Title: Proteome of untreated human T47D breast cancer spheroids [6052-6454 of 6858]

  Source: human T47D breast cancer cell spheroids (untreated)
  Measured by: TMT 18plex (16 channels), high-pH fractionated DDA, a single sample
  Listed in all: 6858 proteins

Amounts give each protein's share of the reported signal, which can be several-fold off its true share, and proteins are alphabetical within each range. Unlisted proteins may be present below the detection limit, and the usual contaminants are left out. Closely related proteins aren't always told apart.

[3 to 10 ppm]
  Lysosomal cobalamin transporter ABCD4 (ABCD4) [O14678]
  1-acylglycerol-3-phosphate O-acyltransferase ABHD5 (ABHD5) [Q8WTS1]
  Adhesion G-protein coupled receptor G1 (ADGRG1) [Q9Y653]
  Adenylosuccinate synthetase isozyme 1 (ADSS1) [Q8N142]
  AF4/FMR2 family member 1 (AFF1) [P51825]
  A-kinase anchor protein 5 (AKAP5) [P24588]
  5-aminolevulinate synthase, non-specific, mitochondrial (ALAS1) [P13196]
  Alpha-ketoglutarate-dependent dioxygenase alkB homolog 4 (ALKBH4) [Q9NXW9]
  Ankyrin repeat domain-containing protein 27 (ANKRD27) [Q96NW4]
  Splicing regulator ARVCF (ARVCF) [O00192]
  Activating transcription factor 7-interacting protein 1 (ATF7IP) [Q6VMQ6]
  Phospholipid-transporting ATPase IA (ATP8A1) [Q9Y2Q0]
  Ataxin-1-like (ATXN1L) [P0C7T5]
  BEN domain-containing protein 3 (BEND3) [Q5T5X7]
  RecQ-like DNA helicase BLM (BLM) [P54132]
  Biorientation of chromosomes in cell division protein 1 (BOD1) [Q96IK1]
  Fanconi anemia group J protein (BRIP1) [Q9BX63]
  BTB/POZ domain-containing protein 9 (BTBD9) [Q96Q07]
  UPF0561 protein C2orf68 (C2orf68) [Q2NKX9]
  Carbonic anhydrase 5B, mitochondrial (CA5B) [Q9Y2D0]
  Caspase-2 (CASP2) [P42575]
  Caspase-4 (CASP4) [P49662]
  Coiled-coil domain-containing protein 97 (CCDC97) [Q96F63]
  Coiled-coil alpha-helical rod protein 1 (CCHCR1) [Q8TD31]
  Centromere protein H (CENPH) [Q9H3R5]
  Collagen alpha-1(IV) chain (COL4A1) [P02462]
  Chondroitin sulfate proteoglycan 4 (CSPG4) [Q6UVK1]
  Cullin-9 (CUL9) [Q8IWT3]
  CXXC-type zinc finger protein 5 (CXXC5) [Q7LFL8]
  DALR anticodon-binding domain-containing protein 3 (DALRD3) [Q5D0E6]
  DDB1- and CUL4-associated factor 4 (DCAF4) [Q8WV16]
  Dephospho-CoA kinase domain-containing protein (DCAKD) [Q8WVC6]
  mRNA-decapping enzyme 1A (DCP1A) [Q9NPI6]
  DEP domain-containing mTOR-interacting protein (DEPTOR) [Q8TB45]
  Dysbindin (DTNBP1) [Q96EV8]
  Cytoplasmic dynein 2 intermediate chain 1 (DYNC2I1) [Q8WVS4]
  Protein EFR3 homolog A (EFR3A) [Q14156]
  ETS-related transcription factor Elf-1 (ELF1) [P32519]
  Splicing factor ESS-2 homolog (ESS2) [Q96DF8]
  Nuclease EXOG, mitochondrial (EXOG) [Q9Y2C4]
  Protein FAM110A (FAM110A) [Q9BQ89]
  Protein FAM185A (FAM185A) [Q8N0U4]
  F-box/LRR-repeat protein 15 (FBXL15) [Q9H469]
  F-box only protein 5 (FBXO5) [Q9UKT4]
  F-box only protein 9 (FBXO9) [Q9UK97]
  Fasciculation and elongation protein zeta-2 (FEZ2) [Q9UHY8]
  FYVE, RhoGEF and PH domain-containing protein 1 (FGD1) [P98174]
  FGGY carbohydrate kinase domain-containing protein (FGGY) [Q96C11]
  FHF complex subunit HOOK-interacting protein 2B (FHIP2B) [Q86V87]
  Polyphosphoinositide phosphatase (FIG4) [Q92562]
  Folliculin (FLCN) [Q8NFG4]
  Fos-related antigen 2 (FOSL2) [P15408]
  FERM domain-containing protein 4A (FRMD4A) [Q9P2Q2]
  Polypeptide N-acetylgalactosaminyltransferase 13 (GALNT13) [Q8IUC8]
  FAD-linked sulfhydryl oxidase ALR (GFER) [P55789]
  GMP reductase 1 (GMPR) [P36959]
  N-acetylglucosamine-1-phosphotransferase subunit gamma (GNPTG) [Q9UJJ9]
  Glutathione S-transferase A1 (GSTA1) [P08263]
  Protein GUCD1 (GUCD1) [Q96NT3]
  GDNF-inducible zinc finger protein 1 (GZF1) [Q9H116]
  Histone deacetylase 4 (HDAC4) [P56524]
  Holliday junction recognition protein (HJURP) [Q8NCD3]
  High mobility group nucleosome-binding domain-containing protein 3 (HMGN3) [Q15651]
  HMG domain-containing protein 4 (HMGXB4) [Q9UGU5]
  Intraflagellar transport protein 70B (IFT70B) [Q8N4P2]
  Inhibitor of growth protein 1 (ING1) [Q9UK53]
  Inositol polyphosphate-5-phosphatase A (INPP5A) [Q14642]
  Jerky protein homolog (JRK) [O75564]
  KN motif and ankyrin repeat domain-containing protein 1 (KANK1) [Q14678]
  Cysteine-rich protein 2-binding protein (KAT14) [Q9H8E8]
  Histone acetyltransferase KAT5 (KAT5) [Q92993]
  Kelch repeat and BTB domain-containing protein 7 (KBTBD7) [Q8WVZ9]
  KH domain-containing, RNA-binding, signal transduction-associated protein 3 (KHDRBS3) [O75525]
  Protein KHNYN (KHNYN) [O15037]
  Kinesin-associated protein 3 (KIFAP3) [Q92845]
  Lysosomal-associated transmembrane protein 4B (LAPTM4B) [Q86VI4]
  Protein lin-7 homolog A (LIN7A) [O14910]
  Limb region 1 protein homolog (LMBR1) [Q8WVP7]
  Lysophosphatidic acid receptor 1 (LPAR1) [Q92633]
  Phosphatidate phosphatase LPIN1 (LPIN1) [Q14693]
  Low-density lipoprotein receptor-related protein 5 (LRP5) [O75197]
  Low-density lipoprotein receptor-related protein 6 (LRP6) [O75581]
  U6 snRNA-associated Sm-like protein LSm1 (LSM1) [O15116]
  LysM and putative peptidoglycan-binding domain-containing protein 1 (LYSMD1) [Q96S90]
  MAD2L1-binding protein (MAD2L1BP) [Q15013]
  Transcription factor MafG (MAFG) [O15525]
  Membrane-associated guanylate kinase, WW and PDZ domain-containing protein 3 (MAGI3) [Q5TCQ9]
  Mitogen-activated protein kinase kinase kinase 20 (MAP3K20) [Q9NYL2]
  Mitogen-activated protein kinase kinase kinase kinase 3 (MAP4K3) [Q8IVH8]
  Target of rapamycin complex 2 subunit MAPKAP1 (MAPKAP1) [Q9BPZ7]
  Meiosis regulator and mRNA stability factor 1 (MARF1) [Q9Y4F3]
  Membrane-bound transcription factor site-1 protease (MBTPS1) [Q14703]
  NADP-dependent malic enzyme, mitochondrial (ME3) [Q16798]
  Mediator of RNA polymerase II transcription subunit 13 (MED13) [Q9UHV7]
  RNA-binding protein MEX3D (MEX3D) [Q86XN8]
  E3 ubiquitin-protein ligase MGRN1 (MGRN1) [O60291]
  Ubiquitin carboxyl-terminal hydrolase MINDY-2 (MINDY2) [Q8NBR6]
  Uncharacterized protein MISP3 (MISP3) [Q96FF7]
  MIT domain-containing protein 1 (MITD1) [Q8WV92]
  MRN complex-interacting protein (MRNIP) [Q6NTE8]
  RNA-binding protein Musashi homolog 2 (MSI2) [Q96DH6]
  Nck-associated protein 5-like (NCKAP5L) [Q9HCH0]
  Serine/threonine-protein kinase Nek6 (NEK6) [Q9HC98]
  NF-kappa-B inhibitor-like protein 1 (NFKBIL1) [Q9UBC1]
  Nidogen-1 (NID1) [P14543]
  Nucleolar protein 8 (NOL8) [Q76FK4]
  Protein NPAT (NPAT) [Q14207]
  Diphosphoinositol polyphosphate phosphohydrolase 2 (NUDT4) [Q9NZJ9]
  Centriole and centriolar satellite protein OFD1 (OFD1) [O75665]
  2-oxoglutarate and iron-dependent oxygenase domain-containing protein 3 (OGFOD3) [Q6PK18]
  Origin recognition complex subunit 1 (ORC1) [Q13415]
  Ubiquitin thioesterase OTUB2 (OTUB2) [Q96DC9]
  OTU domain-containing protein 3 (OTUD3) [Q5T2D3]
  Phosphofurin acidic cluster sorting protein 2 (PACS2) [Q86VP3]
  Poly(rC)-binding protein 4 (PCBP4) [P57723]
  Protocadherin alpha-C2 (PCDHAC2) [Q9Y5I4]
  cGMP-specific 3',5'-cyclic phosphodiesterase (PDE5A) [O76074]
  Peroxisomal membrane protein 11A (PEX11A) [O75192]
  Polyhomeotic-like protein 2 (PHC2) [Q8IXK0]
  PHD finger protein 12 (PHF12) [Q96QT6]
  Pleckstrin homology-like domain family B member 3 (PHLDB3) [Q6NSJ2]
  Phosphatidylinositol 3-kinase regulatory subunit beta (PIK3R2) [O00459]
  1-phosphatidylinositol 3-phosphate 5-kinase (PIKFYVE) [Q9Y2I7]
  Phosphatidylserine decarboxylase proenzyme, mitochondrial (PISD) [Q9UG56]
  POC1 centriolar protein homolog B (POC1B) [Q8TC44]
  DNA-directed RNA polymerase III subunit RPC5 (POLR3E) [Q9NVU0]
  Serine/threonine-protein phosphatase 2A 56 kDa regulatory subunit beta isoform (PPP2R5B) [Q15173]
  PR domain zinc finger protein 10 (PRDM10) [Q9NQV6]
  PR domain zinc finger protein 2 (PRDM2) [Q13029]
  5'-AMP-activated protein kinase subunit beta-1 (PRKAB1) [Q9Y478]
  Proline-rich protein 11 (PRR11) [Q96HE9]
  Proline-rich protein 15 (PRR15) [Q8IV56]
  Proline-rich protein 36 (PRR36) [Q9H6K5]
  Ras-related protein Rab-15 (RAB15) [P59190]
  DNA repair protein RAD51 homolog 3 (RAD51C) [O43502]
  Rap guanine nucleotide exchange factor 2 (RAPGEF2) [Q9Y4G8]
  Ribonucleoprotein PTB-binding 2 (RAVER2) [Q9HCJ3]
  Retinoblastoma-like protein 1 (RBL1) [P28749]
  Retinoblastoma-like protein 2 (RBL2) [Q08999]
  RNA-binding motif protein, X-linked 2 (RBMX2) [Q9Y388]
  RELT-like protein 1 (RELL1) [Q8IUW5]
  RalBP1-associated Eps domain-containing protein 2 (REPS2) [Q8NFH8]
  MHC class II regulatory factor RFX1 (RFX1) [P22670]
  GTP-binding protein Rit1 (RIT1) [Q92963]
  Ribosome production factor 1 (RPF1) [Q9H9Y2]
  SAC3 domain-containing protein 1 (SAC3D1) [A6NKF1]
  Suppressor APC domain-containing protein 2 (SAPCD2) [Q86UD0]
  SR-related and CTD-associated factor 4 (SCAF4) [O95104]
  Vesicle-trafficking protein SEC22a (SEC22A) [Q96IW7]
  Neuroserpin (SERPINI1) [Q99574]
  SH3 domain-binding protein 5-like (SH3BP5L) [Q7L8J4]
  Protein Shroom3 (SHROOM3) [Q8TF72]
  Signal-regulatory protein beta-1 isoform 3 (SIRPB1) [Q5TFQ8]
  Homeobox protein SIX5 (SIX5) [Q8N196]
  Reduced folate transporter (SLC19A1) [P41440]
  Solute carrier family 2, facilitated glucose transporter member 6 (SLC2A6) [Q9UGQ3]
  Sphingomyelin phosphodiesterase 2 (SMPD2) [O60906]
  Protein-lysine N-methyltransferase SMYD4 (SMYD4) [Q8IYR2]
  Sp110 nuclear body protein (SP110) [Q9HB58]
  Sprouty-related, EVH1 domain-containing protein 1 (SPRED1) [Q7Z699]
  Protein SREK1IP1 (SREK1IP1) [Q8N9Q2]
  StAR-related lipid transfer protein 13 (STARD13) [Q9Y3M8]
  KICSTOR complex protein SZT2 (SZT2) [Q5T011]
  Transcription initiation factor TFIID subunit 5 (TAF5) [Q15542]
  TBC1 domain family member 7 (TBC1D7) [Q9P0N9]
  TBC1 domain family member 8 (TBC1D8) [O95759]
  TBC1 domain family member 9 (TBC1D9) [Q6ZT07]
  Terminal nucleotidyltransferase 4A (TENT4A) [Q5XG87]
  Telomerase protein component 1 (TEP1) [Q99973]
  TLC domain-containing protein 3A (TLCD3A) [Q8TBR7]
  Transmembrane 7 superfamily member 3 (TM7SF3) [Q9NS93]
  Voltage-gated chloride channel TMC4 (TMC4) [Q7Z404]
  Transmembrane and coiled-coil domains protein 1 (TMCC1) [O94876]
  Protein O-mannosyl-transferase TMTC2 (TMTC2) [Q8N394]
  Poly [ADP-ribose] polymerase tankyrase-1 (TNKS) [O95271]
  Trinucleotide repeat-containing gene 6C protein (TNRC6C) [Q9HCJ0]
  Tetratricopeptide repeat protein 28 (TTC28) [Q96AY4]
  Thioredoxin-interacting protein (TXNIP) [Q9H3M7]
  Ubiquitin-conjugating enzyme E2 S (UBE2S) [Q16763]
  Ubiquitin-like protein 3 (UBL3) [O95164]
  Ubiquitin-like protein 7 (UBL7) [Q96S82]
  Regulator of nonsense transcripts 3A (UPF3A) [Q9H1J1]
  Ubiquitin carboxyl-terminal hydrolase 1 (USP1) [O94782]
  Ubiquitin carboxyl-terminal hydrolase 38 (USP38) [Q8NB14]
  Vacuolar ATPase assembly integral membrane protein VMA21 (VMA21) [Q3ZAQ7]
  WD repeat-containing protein 35 (WDR35) [Q9P2L0]
  WD repeat-containing protein 41 (WDR41) [Q9HAD4]
  WD repeat-containing protein 62 (WDR62) [O43379]
  Transcriptional regulator Kaiso (ZBTB33) [Q86T24]
  Zinc finger and BTB domain-containing protein 4 (ZBTB4) [Q9P1Z0]
  Zinc finger and BTB domain-containing protein 7A (ZBTB7A) [O95365]
  mRNA decay activator protein ZFP36L2 (ZFP36L2) [P47974]
  Zinc finger protein 62 homolog (ZFP62) [Q8NB50]
  Zinc finger MYM-type protein 1 (ZMYM1) [Q5SVZ6]
  Zinc finger protein 740 (ZNF740) [Q8NDX6]
  Zinc finger protein 813 (ZNF813) [Q6ZN06]
  Zinc finger protein 93 (ZNF93) [P35789]
  Zinc finger SWIM domain-containing protein 8 (ZSWIM8) [A7E2V4]
  Protein zyg-11 homolog B (ZYG11B) [Q9C0D3]

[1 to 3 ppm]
  ATP-binding cassette sub-family C member 10 (ABCC10) [Q5T3U5]
  Protein ABHD13 (ABHD13) [Q7L211]
  Tyrosine-protein kinase ABL2 (ABL2) [P42684]
  Actin-binding LIM protein 3 (ABLIM3) [O94929]
  Ankyrin repeat and BTB/POZ domain-containing protein 2 (ABTB2) [Q8N961]
  Actin-related protein 5 (ACTR5) [Q9H9F9]
  Guanidino acid hydrolase, mitochondrial (AGMAT) [Q9BSE5]
  Adenylate kinase 9 (AK9) [Q5TCS8]
  Aldehyde dehydrogenase family 3 member B1 (ALDH3B1) [P43353]
  Alpha-methylacyl-CoA racemase (AMACR) [Q9UHK6]
  Nuclear protein AMMECR1 (AMMECR1) [Q9Y4X0]
  Ankyrin repeat domain-containing protein 35 (ANKRD35) [Q8N283]
  Serine/threonine-protein phosphatase 6 regulatory ankyrin repeat subunit B (ANKRD44) [Q8N8A2]
  Amyloid-beta A4 precursor protein-binding family A member 3 (APBA3) [O96018]
  Amyloid beta A4 precursor protein-binding family B member 1-interacting protein (APBB1IP) [Q7Z5R6]
  DNA-(apurinic or apyrimidinic site) endonuclease 2 (APEX2) [Q9UBZ4]
  Protein ARK2N (ARK2N) [Q96B23]
  Beta-arrestin-2 (ARRB2) [P32121]
  Arf-GAP with SH3 domain, ANK repeat and PH domain-containing protein 3 (ASAP3) [Q8TDY4]
  ATPase family AAA domain-containing protein 2B (ATAD2B) [Q9ULI0]
  Phospholipid-transporting ATPase IF (ATP11B) [Q9Y2G3]
  BBSome complex member BBS2 (BBS2) [Q9BXC9]
  BCL-6 corepressor (BCOR) [Q6W2J9]
  BRD4-interacting chromatin-remodeling complex-associated protein (BICRA) [Q9NZM4]
  Uncharacterized protein C9orf40 (C9orf40) [Q8IXQ3]
  Calcium-dependent secretion activator 2 (CADPS2) [Q86UW7]
  Calpain-5 (CAPN5) [O15484]
  Voltage-dependent calcium channel beta subunit-associated regulatory protein (CBARP) [Q8N350]
  Coiled-coil domain-containing protein 85B (CCDC85B) [Q15834]
  CD81 antigen (CD81) [P60033]
  Cdc42 effector protein 1 (CDC42EP1) [Q00587]
  Cell division control protein 45 homolog (CDC45) [O75419]
  Centrosomal protein of 120 kDa (CEP120) [Q8N960]
  Centrosomal protein of 128 kDa (CEP128) [Q6ZU80]
  Centrosomal protein of 89 kDa (CEP89) [Q96ST8]
  Rab proteins geranylgeranyltransferase component A 2 (CHML) [P26374]
  Cytoskeleton-associated protein 2-like (CKAP2L) [Q8IYA6]
  CCR4-NOT transcription complex subunit 11 (CNOT11) [Q9UKZ1]
  CCR4-NOT transcription complex subunit 6-like (CNOT6L) [Q96LI5]
  Coordinator of PRMT5 and differentiation stimulator (COPRS) [Q9NQ92]
  Coronin-2A (CORO2A) [Q92828]
  Cytoplasmic polyadenylation element-binding protein 4 (CPEB4) [Q17RY0]
  Ciliary rootlet coiled-coil protein 2 (CROCC2) [H7BZ55]
  Cystathionine gamma-lyase (CTH) [P32929]
  Cathepsin O (CTSO) [P43234]
  Coxsackievirus and adenovirus receptor (CXADR) [P78310]
  Sterol 26-hydroxylase, mitochondrial (CYP27A1) [Q02318]
  DDB1- and CUL4-associated factor 11 (DCAF11) [Q8TEB1]
  Probable ATP-dependent RNA helicase DHX34 (DHX34) [Q14147]
  Dystrophin (DMD) [P11532]
  DnaJ homolog subfamily C member 14 (DNAJC14) [Q6Y2X3]
  Dedicator of cytokinesis protein 4 (DOCK4) [Q8N1I0]
  Ethylmalonyl-CoA decarboxylase (ECHDC1) [Q9NTX5]
  Eukaryotic translation initiation factor 4E-binding protein 1 (EIF4EBP1) [Q13541]
  Ectonucleoside triphosphate diphosphohydrolase 4 (ENTPD4) [Q9Y227]
  ETS domain-containing transcription factor ERF (ERF) [P50548]
  N-acetyltransferase ESCO2 (ESCO2) [Q56NI9]
  EVI5-like protein (EVI5L) [Q96CN4]
  Exostosin-2 (EXT2) [Q93063]
  Exostosin-like 3 (EXTL3) [O43909]
  F-box only protein 11 (FBXO11) [Q86XK2]
  F-box only protein 7 (FBXO7) [Q9Y3I1]
  FYVE, RhoGEF and PH domain-containing protein 4 (FGD4) [Q96M96]
  Fibroblast growth factor receptor 1 (FGFR1) [P11362]
  Four and a half LIM domains protein 3 (FHL3) [Q13643]
  FERM domain-containing protein 6 (FRMD6) [Q96NE9]
  40S small subunit processome assembly factor 1 (FSAF1) [Q8NDD1]
  Glycoprotein integral membrane protein 1 (GINM1) [Q9NU53]
  Golgi-associated plant pathogenesis-related protein 1 (GLIPR2) [Q9H4G4]
  Glutamate dehydrogenase 2, mitochondrial (GLUD2) [P49448]
  G patch domain-containing protein 2 (GPATCH2) [Q9NW75]
  General transcription factor IIH subunit 2 (GTF2H2) [Q13888]
  Histone deacetylase 3 (HDAC3) [O15379]
  Histone deacetylase 7 (HDAC7) [Q8WUI4]
  Homer protein homolog 2 (HOMER2) [Q9NSB8]
  Little elongation complex subunit 1 (ICE1) [Q9Y2F5]
  ICOS ligand (ICOSLG) [O75144]
  Intraflagellar transport protein 88 homolog (IFT88) [Q13099]
  Integrator complex subunit 8 (INTS8) [Q75QN2]
  Inositol-pentakisphosphate 2-kinase (IPPK) [Q9H8X2]
  Inositol 1,4,5-trisphosphate receptor-interacting protein-like 2 (ITPRIPL2) [Q3MIP1]
  Involucrin (IVL) [P07476]
  Protein Jade-1 (JADE1) [Q6IE81]
  Histone acetyltransferase KAT6B (KAT6B) [Q8WYB5]
  Katanin p80 WD40 repeat-containing subunit B1 (KATNB1) [Q9BVA0]
  Kelch repeat and BTB domain-containing protein 6 (KBTBD6) [Q86V97]
  BTB/POZ domain-containing protein KCTD21 (KCTD21) [Q4G0X4]
  BTB/POZ domain-containing protein KCTD9 (KCTD9) [Q7L273]
  Lysine-specific demethylase 4C (KDM4C) [Q9H3R0]
  Kinesin-like protein KIF18A (KIF18A) [Q8NI77]
  Kelch-like protein 26 (KLHL26) [Q53HC5]
  KxDL motif-containing protein 1 (KXD1) [Q9BQD3]
  LETM1 domain-containing protein 1 (LETMD1) [Q6P1Q0]
  Lysosomal cobalamin transport escort protein LMBD1 (LMBRD1) [Q9NUN5]
  Low-density lipoprotein receptor-related protein 10 (LRP10) [Q7Z4F1]
  Volume-regulated anion channel subunit LRRC8D (LRRC8D) [Q7L1W4]
  Volume-regulated anion channel subunit LRRC8E (LRRC8E) [Q6NSJ5]
  U7 snRNA-associated Sm-like protein LSm10 (LSM10) [Q969L4]
  Amine oxidase [flavin-containing] A (MAOA) [P21397]
  Mitogen-activated protein kinase kinase kinase 6 (MAP3K6) [O95382]
  Microtubule-associated serine/threonine-protein kinase 3 (MAST3) [O60307]
  Mediator of RNA polymerase II transcription subunit 10 (MED10) [Q9BTT4]
  Uroporphyrinogen-III synthase (Mgu) [P10746]
  Carbohydrate-responsive element-binding protein (MLXIPL) [Q9NP71]
  Matrix metalloproteinase-16 (MMP16) [P51512]
  Interferon-induced GTP-binding protein Mx2 (MX2) [P20592]
  Matrix remodeling-associated protein 8 (MXRA8) [Q9BRK3]
  Myosin regulatory light polypeptide 9 (MYL9) [P24844]
  Myosin light chain kinase, smooth muscle (MYLK) [Q15746]
  Nuclear distribution protein nudE-like 1 (NDEL1) [Q9GZM8]
  Nuclear factor of activated T-cells, cytoplasmic 3 (NFATC3) [Q12968]
  Neurogranin (NRGN) [Q92686]
  Numb-like protein (NUMBL) [Q9Y6R0]
  2-oxoglutarate dehydrogenase-like, mitochondrial (OGDHL) [Q9ULD0]
  ORM1-like protein 1 (ORMDL1) [Q9P0S3]
  Protein OSCP1 (OSCP1) [Q8WVF1]
  Phosphoprotein associated with glycosphingolipid-enriched microdomains 1 (PAG1) [Q9NWQ8]
  PAN2-PAN3 deadenylation complex subunit PAN3 (PAN3) [Q58A45]
  POZ-, AT hook-, and zinc finger-containing protein 1 (PATZ1) [Q9HBE1]
  Pecanex-like protein 3 (PCNX3) [Q9H6A9]
  Programmed cell death protein 7 (PDCD7) [Q8N8D1]
  Peroxisome biogenesis factor 2 (PEX2) [P28328]
  PHD finger protein 20 (PHF20) [Q9BVI0]
  GPI ethanolamine phosphate transferase 1 (PIGN) [O95427]
  Membrane-associated phosphatidylinositol transfer protein 1 (PITPNM1) [O00562]
  Homeobox protein PKNOX1 (PKNOX1) [P55347]
  Pleckstrin homology domain-containing family A member 7 (PLEKHA7) [Q6IQ23]
  DNA-directed RNA polymerase II subunit GRINL1A (POLR2M) [P0CAP2]
  Protein phosphatase 1L (PPM1L) [Q5SGD2]
  Probable protein phosphatase 1N (PPM1N) [Q8N819]
  Serine/threonine-protein phosphatase 6 regulatory subunit 2 (PPP6R2) [O75170]
  Prickle planar cell polarity protein 3 (PRICKLE3) [O43900]
  Protein kinase C epsilon type (PRKCE) [Q02156]
  Protein kinase C zeta type (PRKCZ) [Q05513]
  Prostaglandin reductase 3 (PTGR3) [Q8N4Q0]
  Protein tyrosine phosphatase type IVA 1 (PTP4A1) [Q93096]
  Receptor-type tyrosine-protein phosphatase S (PTPRS) [Q13332]
  Coiled-coil domain-containing protein R3HCC1L (R3HCC1L) [Q7Z5L2]
  Ras-related protein Rab-7b (RAB7B) [Q96AH8]
  Roquin-1 (RC3H1) [Q5TC82]
  RING finger protein 145 (RNF145) [Q96MT1]
  Ribonuclease P protein subunit p25-like protein (RPP25L) [Q8N5L8]
  RNA polymerase I-specific transcription initiation factor RRN3 (RRN3) [Q9NYV6]
  DNA-binding protein SATB2 (SATB2) [Q9UPW6]
  Myotubularin-related protein 13 (SBF2) [Q86WG5]
  Serologically defined colon cancer antigen 8 (SDCCAG8) [Q86SQ7]
  Serpin B8 (SERPINB8) [P50452]
  Histone-lysine N-methyltransferase SETMAR (SETMAR) [Q53H47]
  Sideroflexin-5 (SFXN5) [Q8TD22]
  SH3 domain-binding protein 2 (SH3BP2) [P78314]
  SH3 domain-containing protein 19 (SH3D19) [Q5HYK7]
  E3 ubiquitin-protein ligase SH3RF1 (SH3RF1) [Q7Z6J0]
  Signal-induced proliferation-associated 1-like protein 3 (SIPA1L3) [O60292]
  Solute carrier family 12 member 6 (SLC12A6) [Q9UHW9]
  Mitochondrial 2-oxodicarboxylate carrier (SLC25A21) [Q9BQT8]
  Sodium-independent sulfate anion transporter (SLC26A11) [Q86WA9]
  Sodium-coupled neutral amino acid transporter 7 (SLC38A7) [Q9NVC3]
  Schlafen family member 13 (SLFN13) [Q68D06]
  Mothers against decapentaplegic homolog 5 (SMAD5) [Q99717]
  snRNA-activating protein complex subunit 1 (SNAPC1) [Q16533]
  snRNA-activating protein complex subunit 4 (SNAPC4) [Q5SXM2]
  Spermatogenesis-associated protein 2-like protein (SPATA2L) [Q8IUW3]
  Protein spire homolog 1 (SPIRE1) [Q08AE8]
  Signal-transducing adaptor protein 2 (STAP2) [Q9UGK3]
  Stromal interaction molecule 2 (STIM2) [Q9P246]
  Syntaxin-10 (STX10) [O60499]
  STAGA complex 65 subunit gamma (SUPT7L) [O94864]
  Synapsin-1 (SYN1) [P17600]
  Transport and Golgi organization protein 6 homolog (TANGO6) [Q9C0B7]
  RISC-loading complex subunit TARBP2 (TARBP2) [Q15633]
  Transcription elongation factor A protein 2 (TCEA2) [Q15560]
  Transcription factor 20 (TCF20) [Q9UGU0]
  Tectonin beta-propeller repeat-containing protein 1 (TECPR1) [Q7Z6L1]
  Methylcytosine dioxygenase TET2 (TET2) [Q6N021]
  Transmembrane protein 134 (TMEM134) [Q9H6X4]
  Meckelin (TMEM67) [Q5HYA8]
  Transmembrane protein 94 (TMEM94) [Q12767]
  Tropomodulin-2 (TMOD2) [Q9NZR1]
  Protein O-mannosyl-transferase TMTC4 (TMTC4) [Q5T4D3]
  Protein Tob2 (TOB2) [Q14106]
  E3 ubiquitin-protein ligase Topors (TOPORS) [Q9NS56]
  Translocating chain-associated membrane protein 2 (TRAM2) [Q15035]
  Tripartite motif-containing protein 44 (TRIM44) [Q96DX7]
  Transient receptor potential cation channel subfamily M member 7 (TRPM7) [Q96QT4]
  Tetratricopeptide repeat protein 21B (TTC21B) [Q7Z4L5]
  tRNA wybutosine-synthesizing protein 5 (TYW5) [A2RUC4]
  Ubiquitin-conjugating enzyme E2 D4 (UBE2D4) [Q9Y2X8]
  Ubinuclein-1 (UBN1) [Q9NPG3]
  Ubinuclein-2 (UBN2) [Q6ZU65]
  Upstream stimulatory factor 2 (USF2) [Q15853]
  Ubiquitin carboxyl-terminal hydrolase 40 (USP40) [Q9NVE5]
  UDP-glucuronic acid decarboxylase 1 (UXS1) [Q8NBZ7]
  Vasorin (VASN) [Q6EMK4]
  Transcription cofactor vestigial-like protein 4 (VGLL4) [Q14135]
  Vacuolar protein sorting-associated protein 37A (VPS37A) [Q8NEZ2]
  WD repeat-containing protein 19 (WDR19) [Q8NEZ3]
  WASP homolog-associated protein with actin, membranes and microtubules (WHAMM) [Q8TF30]
  X antigen family member 1 (XAGE1A) [Q9HD64]
  Protein yippee-like 5 (YPEL5) [P62699]
  E3 SUMO-protein ligase ZBED1 (ZBED1) [O96006]
  Zinc finger protein 42 homolog (ZFP42) [Q96MM3]
  Zinc finger protein 280C (ZNF280C) [Q8ND82]
  Zinc finger protein 410 (ZNF410) [Q86VK4]
  Zinc finger protein 654 (ZNF654) [Q8IZM8]